# Bromodomain PHD finger transcription factor (BPTF), Chlorocebus sabaeus [A0A0D9QW07]

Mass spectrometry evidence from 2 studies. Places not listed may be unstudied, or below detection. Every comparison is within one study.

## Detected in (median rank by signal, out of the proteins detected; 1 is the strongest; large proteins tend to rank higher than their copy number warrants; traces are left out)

  Vero E6 cells (Chlorocebus sabaeus with Severe acute respiratory syndrome coronavirus 2): no. 2700 of 6100 (1 study)
  COS-7 cells: no. 3100 of 7900 (1 study)
  Vero E6 cells: no. 2800 of 6100 (1 study)